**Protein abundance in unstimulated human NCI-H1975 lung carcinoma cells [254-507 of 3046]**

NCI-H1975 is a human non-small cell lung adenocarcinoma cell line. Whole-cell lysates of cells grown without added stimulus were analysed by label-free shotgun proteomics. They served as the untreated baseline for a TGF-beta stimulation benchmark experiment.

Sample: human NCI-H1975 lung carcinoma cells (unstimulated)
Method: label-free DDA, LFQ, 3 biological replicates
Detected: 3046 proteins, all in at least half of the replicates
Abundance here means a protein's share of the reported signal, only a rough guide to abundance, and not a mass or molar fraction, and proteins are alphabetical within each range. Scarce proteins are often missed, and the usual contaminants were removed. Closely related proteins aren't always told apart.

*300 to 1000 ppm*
ACADVL (Very long-chain specific acyl-CoA dehydrogenase, mitochondrial) [P49748]; ACAT1 (Acetyl-CoA acetyltransferase, mitochondrial) [P24752]; ACAT2 (Acetyl-CoA acetyltransferase, cytosolic) [Q9BWD1]; ACIN1 (Apoptotic chromatin condensation inducer in the nucleus) [Q9UKV3]; ACO1 (Cytoplasmic aconitate hydratase) [P21399]; ACO2 (Aconitate hydratase, mitochondrial) [Q99798]; ACSL4 (Long-chain-fatty-acid--CoA ligase 4) [O60488]; ACTR2 (Actin-related protein 2) [P61160]; ACTR3 (Actin-related protein 3) [P61158]; ADAR (Double-stranded RNA-specific adenosine deaminase) [P55265].
AHSA1 (Activator of 90 kDa heat shock protein ATPase homolog 1) [O95433]; AIFM1 (Apoptosis-inducing factor 1, mitochondrial) [O95831]; AKR1A1 (Aldo-keto reductase family 1 member A1) [P14550]; ALCAM (CD166 antigen) [Q13740]; ALDH18A1 (Delta-1-pyrroline-5-carboxylate synthase) [P54886]; ALDH9A1 (4-trimethylaminobutyraldehyde dehydrogenase) [P49189]; ANXA3 (Annexin A3) [P12429]; AP2B1 (AP-2 complex subunit beta) [P63010]; APRT (Adenine phosphoribosyltransferase) [P07741]; ARCN1 (Coatomer subunit delta) [P48444].
ARF4 (ADP-ribosylation factor 4) [P18085]; ARHGDIA (Rho GDP-dissociation inhibitor 1) [P52565]; ARPC2 (Actin-related protein 2/3 complex subunit 2) [O15144]; ASNS (Asparagine synthetase [glutamine-hydrolyzing]) [P08243]; ATP2A2 (Sarcoplasmic/endoplasmic reticulum calcium ATPase 2) [P16615]; ATP6V1A (V-type proton ATPase catalytic subunit A) [P38606]; BZW2 (eIF5-mimic protein 1) [Q9Y6E2]; C1QBP (Complement component 1 Q subcomponent-binding protein, mitochondrial) [Q07021]; CACYBP (Calcyclin-binding protein) [Q9HB71]; CALD1 (Caldesmon) [Q05682].
CALM3/CALM2/CALM1 (Calmodulin-3) [P0DP25]; CAND1 (Cullin-associated NEDD8-dissociated protein 1) [Q86VP6]; CAPG (Macrophage-capping protein) [P40121]; CAPN2 (Calpain-2 catalytic subunit) [P17655]; CAPNS1 (Calpain small subunit 1) [P04632]; CAVIN1 (Caveolae-associated protein 1) [Q6NZI2]; CBX3 (Chromobox protein homolog 3) [Q13185]; CNDP2 (Cytosolic non-specific dipeptidase) [Q96KP4]; COPB2 (Coatomer subunit beta') [P35606]; COPG1 (Coatomer subunit gamma-1) [Q9Y678].
CORO1C (Coronin-1C) [Q9ULV4]; COTL1 (Coactosin-like protein) [Q14019]; CPNE3 (Copine-3) [O75131]; CRABP2 (Cellular retinoic acid-binding protein 2) [P29373]; CRYBG1 (Beta/gamma crystallin domain-containing protein 1) [Q9Y4K1]; CSE1L (Exportin-2) [P55060]; CTNNA1 (Catenin alpha-1) [P35221]; CTNNB1 (Catenin beta-1) [P35222]; CYB5R3 (NADH-cytochrome b5 reductase 3) [P00387]; DDB1 (DNA damage-binding protein 1) [Q16531].
DDOST (Dolichyl-diphosphooligosaccharide--protein glycosyltransferase 48 kDa subunit) [P39656]; DDX1 (ATP-dependent RNA helicase DDX1) [Q92499]; DDX17 (Probable ATP-dependent RNA helicase DDX17) [Q92841]; DDX21 (Nucleolar RNA helicase 2) [Q9NR30]; DDX46 (Probable ATP-dependent RNA helicase DDX46) [Q7L014]; DHRS2 (Dehydrogenase/reductase SDR family member 2, mitochondrial) [Q13268]; DHX15 (ATP-dependent RNA helicase DHX15) [O43143]; DNM2 (Dynamin-2) [P50570]; DSG2 (Desmoglein-2) [Q14126]; EEF1B2 (Elongation factor 1-beta) [P24534].
EFTUD2 (116 kDa U5 small nuclear ribonucleoprotein component) [Q15029]; EIF2S3/EIF2S3B (Eukaryotic translation initiation factor 2 subunit 3) [P41091]; EIF3I (Eukaryotic translation initiation factor 3 subunit I) [Q13347]; EIF3L (Eukaryotic translation initiation factor 3 subunit L) [Q9Y262]; EIF4A3 (Eukaryotic initiation factor 4A-III) [P38919]; EIF4B (Eukaryotic translation initiation factor 4B) [P23588]; EIF5B (Eukaryotic translation initiation factor 5B) [O60841]; EIF6 (Eukaryotic translation initiation factor 6) [P56537]; ESYT1 (Extended synaptotagmin-1) [Q9BSJ8]; ETFA (Electron transfer flavoprotein subunit alpha, mitochondrial) [P13804].
FABP5 (Fatty acid-binding protein 5) [Q01469]; FBP1 (Fructose-1,6-bisphosphatase 1) [P09467]; FH (Fumarate hydratase, mitochondrial) [P07954]; FKBP4 (Peptidyl-prolyl cis-trans isomerase FKBP4) [Q02790]; FUS (RNA-binding protein FUS) [P35637]; GART (Trifunctional purine biosynthetic protein adenosine-3) [P22102]; GCN1 (Stalled ribosome sensor GCN1) [Q92616]; GFPT1 (Glutamine--fructose-6-phosphate aminotransferase [isomerizing] 1) [Q06210]; GMPS (GMP synthase [glutamine-hydrolyzing]) [P49915]; GNAI2 (Guanine nucleotide-binding protein G(i) subunit alpha-2) [P04899].
GSN (Gelsolin) [P06396]; GSPT1 (Eukaryotic peptide chain release factor GTP-binding subunit ERF3A) [P15170]; GTF2I (General transcription factor II-I) [P78347]; H1-0 (Histone H1.0) [P07305]; H1-5 (Histone H1.5) [P16401]; HADHB (Trifunctional enzyme subunit beta, mitochondrial) [P55084]; HDGF (Hepatoma-derived growth factor) [P51858]; HK1 (Hexokinase-1) [P19367]; HMGCS1 (Hydroxymethylglutaryl-CoA synthase, cytoplasmic) [Q01581]; HNRNPA0 (Heterogeneous nuclear ribonucleoprotein A0) [Q13151].
HSD17B10 (3-hydroxyacyl-CoA dehydrogenase type-2) [Q99714]; HSPH1 (Heat shock protein 105 kDa) [Q92598]; HUWE1 (E3 ubiquitin-protein ligase HUWE1) [Q7Z6Z7]; HYOU1 (Hypoxia up-regulated protein 1) [Q9Y4L1]; IFI16 (Gamma-interferon-inducible protein 16) [Q16666]; IMMT (MICOS complex subunit MIC60) [Q16891]; IPO5 (Importin-5) [O00410]; ISG15 (Ubiquitin-like protein ISG15) [P05161]; ITGB1 (Integrin beta-1) [P05556]; JUP (Junction plakoglobin) [P14923].
KHSRP (Far upstream element-binding protein 2) [Q92945]; KIF5B (Kinesin-1 heavy chain) [P33176]; KTN1 (Kinectin) [Q86UP2]; LARS1 (Leucine--tRNA ligase, cytoplasmic) [Q9P2J5]; LASP1 (LIM and SH3 domain protein 1) [Q14847]; LIMA1 (LIM domain and actin-binding protein 1) [Q9UHB6]; LONP1 (Lon protease homolog, mitochondrial) [P36776]; LRRC59 (Leucine-rich repeat-containing protein 59) [Q96AG4]; LTA4H (Leukotriene A-4 hydrolase) [P09960]; MAP1B (Microtubule-associated protein 1B) [P46821].
MAP2K2 (Dual specificity mitogen-activated protein kinase kinase 2) [P36507]; MCM2 (DNA replication licensing factor MCM2) [P49736]; MCM3 (DNA replication licensing factor MCM3) [P25205]; MCM4 (DNA replication licensing factor MCM4) [P33991]; MCM5 (DNA replication licensing factor MCM5) [P33992]; MCM6 (DNA replication licensing factor MCM6) [Q14566]; MCM7 (DNA replication licensing factor MCM7) [P33993]; MIF (Macrophage migration inhibitory factor) [P14174]; MT-CO2 (Cytochrome c oxidase subunit 2) [P00403]; MYBBP1A (Myb-binding protein 1A) [Q9BQG0].
MYH10 (Myosin-10) [P35580]; MYL12A/MYL12B (Myosin regulatory light chain 12A) [P19105]; MYO1C (Unconventional myosin-Ic) [O00159]; NACA (Nascent polypeptide-associated complex subunit alpha) [Q13765]; NAP1L1 (Nucleosome assembly protein 1-like 1) [P55209]; NES (Nestin) [P48681]; NIBAN2 (Protein Niban 2) [Q96TA1]; NME1 (Nucleoside diphosphate kinase A) [P15531]; NQO1 (NAD(P)H dehydrogenase [quinone] 1) [P15559]; NUDC (Nuclear migration protein nudC) [Q9Y266].
PAICS (Bifunctional phosphoribosylaminoimidazole carboxylase/phosphoribosylaminoimidazole succinocarboxamide synthetase) [P22234]; PAK2 (Serine/threonine-protein kinase PAK 2) [Q13177]; PARK7 (Parkinson disease protein 7) [Q99497]; PCBP1 (Poly(rC)-binding protein 1) [Q15365]; PDIA6 (Protein disulfide-isomerase A6) [Q15084]; PDLIM1 (PDZ and LIM domain protein 1) [O00151]; PFAS (Phosphoribosylformylglycinamidine synthase) [O15067]; PGM1 (Phosphoglucomutase-1) [P36871]; PHB1 (Prohibitin 1) [P35232]; PHB2 (Prohibitin-2) [Q99623].
PNP (Purine nucleoside phosphorylase) [P00491]; POR (NADPH--cytochrome P450 reductase) [P16435]; PRDX3 (Thioredoxin-dependent peroxide reductase, mitochondrial) [P30048]; PRDX4 (Peroxiredoxin-4) [Q13162]; PRDX5 (Peroxiredoxin-5, mitochondrial) [P30044]; PRDX6 (Peroxiredoxin-6) [P30041]; PRPF19 (Pre-mRNA-processing factor 19) [Q9UMS4]; PRPF8 (Pre-mRNA-processing-splicing factor 8) [Q6P2Q9]; PSAT1 (Phosphoserine aminotransferase) [Q9Y617]; PSMA1 (Proteasome subunit alpha type-1) [P25786].
PSMA3 (Proteasome subunit alpha type-3) [P25788]; PSMA5 (Proteasome subunit alpha type-5) [P28066]; PSMA6 (Proteasome subunit alpha type-6) [P60900]; PSMA7 (Proteasome subunit alpha type-7) [O14818]; PSMB1 (Proteasome subunit beta type-1) [P20618]; PSMC1 (26S proteasome regulatory subunit 4) [P62191]; PSMC2 (26S proteasome regulatory subunit 7) [P35998]; PSMC3 (26S proteasome regulatory subunit 6A) [P17980]; PSMC4 (26S proteasome regulatory subunit 6B) [P43686]; PSMD1 (26S proteasome non-ATPase regulatory subunit 1) [Q99460].
PSMD11 (26S proteasome non-ATPase regulatory subunit 11) [O00231]; PSMD3 (26S proteasome non-ATPase regulatory subunit 3) [O43242]; QARS1 (Glutamine--tRNA ligase) [P47897]; RAB11B/RAB11A (Ras-related protein Rab-11B) [Q15907]; RAB5C (Ras-related protein Rab-5C) [P51148]; RAB7A (Ras-related protein Rab-7a) [P51149]; RAD23B (UV excision repair protein RAD23 homolog B) [P54727]; RALY (RNA-binding protein Raly) [Q9UKM9]; RBBP7 (Histone-binding protein RBBP7) [Q16576]; RBMX (RNA-binding motif protein, X chromosome) [P38159].
RCN1 (Reticulocalbin-1) [Q15293]; RFC2 (Replication factor C subunit 2) [P35250]; RPL10 (Large ribosomal subunit protein uL16) [P27635]; RPL10A (Large ribosomal subunit protein uL1) [P62906]; RPL11 (Large ribosomal subunit protein uL5) [P62913]; RPL12 (Large ribosomal subunit protein uL11) [P30050]; RPL13A (Large ribosomal subunit protein uL13) [P40429]; RPL14 (Large ribosomal subunit protein eL14) [P50914]; RPL17 (Large ribosomal subunit protein uL22) [P18621]; RPL18A (Large ribosomal subunit protein eL20) [Q02543].
RPL19 (Large ribosomal subunit protein eL19) [P84098]; RPL21 (Large ribosomal subunit protein eL21) [P46778]; RPL23A (Large ribosomal subunit protein uL23) [P62750]; RPL24 (Large ribosomal subunit protein eL24) [P83731]; RPL26 (Large ribosomal subunit protein uL24) [P61254]; RPL27A (Large ribosomal subunit protein uL15) [P46776]; RPL28 (Large ribosomal subunit protein eL28) [P46779]; RPL31 (Large ribosomal subunit protein eL31) [P62899]; RPL32 (Large ribosomal subunit protein eL32) [P62910]; RPL9 (Large ribosomal subunit protein uL6) [P32969].
RPN2 (Dolichyl-diphosphooligosaccharide--protein glycosyltransferase subunit 2) [P04844]; RPS11 (Small ribosomal subunit protein uS17) [P62280]; RPS13 (Small ribosomal subunit protein uS15) [P62277]; RPS14 (Small ribosomal subunit protein uS11) [P62263]; RPS15A (Small ribosomal subunit protein uS8) [P62244]; RPS16 (Small ribosomal subunit protein uS9) [P62249]; RPS18 (Small ribosomal subunit protein uS13) [P62269]; RPS20 (Small ribosomal subunit protein uS10) [P60866]; RPS23 (Small ribosomal subunit protein uS12) [P62266]; RPS24 (Small ribosomal subunit protein eS24) [P62847].
RPS25 (Small ribosomal subunit protein eS25) [P62851]; RPS5 (Small ribosomal subunit protein uS7) [P46782]; RPS6KA3 (Ribosomal protein S6 kinase alpha-3) [P51812]; RPSA (Small ribosomal subunit protein uS2) [P08865]; RRBP1 (Ribosome-binding protein 1) [Q9P2E9]; RSL1D1 (Ribosomal L1 domain-containing protein 1) [O76021]; RTCB (RNA-splicing ligase RtcB homolog) [Q9Y3I0]; RTN4 (Reticulon-4) [Q9NQC3]; RUVBL1 (RuvB-like 1) [Q9Y265]; S100A6 (Protein S100-A6) [P06703].
SARS1 (Serine--tRNA ligase, cytoplasmic) [P49591]; SDHA (Succinate dehydrogenase [ubiquinone] flavoprotein subunit, mitochondrial) [P31040]; SEPTIN2 (Septin-2) [Q15019]; SEPTIN7 (Septin-7) [Q16181]; SEPTIN9 (Septin-9) [Q9UHD8]; SERBP1 (SERPINE1 mRNA-binding protein 1) [Q8NC51]; SET (Protein SET) [Q01105]; SF3B1 (Splicing factor 3B subunit 1) [O75533]; SF3B2 (Splicing factor 3B subunit 2) [Q13435]; SF3B3 (Splicing factor 3B subunit 3) [Q15393].
SLC25A13 (Electrogenic aspartate/glutamate antiporter SLC25A13, mitochondrial) [Q9UJS0]; SLC25A3 (Solute carrier family 25 member 3) [Q00325]; SNRNP200 (U5 small nuclear ribonucleoprotein 200 kDa helicase) [O75643]; SNRNP70 (U1 small nuclear ribonucleoprotein 70 kDa) [P08621]; SRRM2 (Serine/arginine repetitive matrix protein 2) [Q9UQ35]; SRSF1 (Serine/arginine-rich splicing factor 1) [Q07955]; SRSF2 (Serine/arginine-rich splicing factor 2) [Q01130]; SRSF6 (Serine/arginine-rich splicing factor 6) [Q13247]; SRSF7 (Serine/arginine-rich splicing factor 7) [Q16629]; SSBP1 (Single-stranded DNA-binding protein, mitochondrial) [Q04837].
ST13/ST13P5/ST13P4 (Hsc70-interacting protein) [P50502]; STAT1 (Signal transducer and activator of transcription 1-alpha/beta) [P42224]; SUB1 (Activated RNA polymerase II transcriptional coactivator p15) [P53999]; SUPT16H (FACT complex subunit SPT16) [Q9Y5B9]; TALDO1 (Transaldolase) [P37837]; TJP2 (Tight junction protein 2) [Q9UDY2]; TMEM43 (Transmembrane protein 43) [Q9BTV4]; TOP1 (DNA topoisomerase 1) [P11387]; TPR (Nucleoprotein TPR) [P12270]; TPT1 (Translationally-controlled tumor protein) [P13693].
TSNAX (Translin-associated protein X) [Q99598]; TTLL12 (Tubulin--tyrosine ligase-like protein 12) [Q14166]; TXNDC17 (Thioredoxin domain-containing protein 17) [Q9BRA2]; TXNRD1 (Thioredoxin reductase 1, cytoplasmic) [Q16881]; UGP2 (UTP--glucose-1-phosphate uridylyltransferase) [Q16851]; UPF1 (Regulator of nonsense transcripts 1) [Q92900]; UQCRC2 (Cytochrome b-c1 complex subunit 2, mitochondrial) [P22695]; VAT1 (Synaptic vesicle membrane protein VAT-1 homolog) [Q99536]; VPS35 (Vacuolar protein sorting-associated protein 35) [Q96QK1]; XPO1 (Exportin-1) [O14980].
YARS1 (Tyrosine--tRNA ligase, cytoplasmic) [P54577]; YWHAG (14-3-3 protein gamma) [P61981]; YWHAH (14-3-3 protein eta) [Q04917]; YWHAQ (14-3-3 protein theta) [P27348].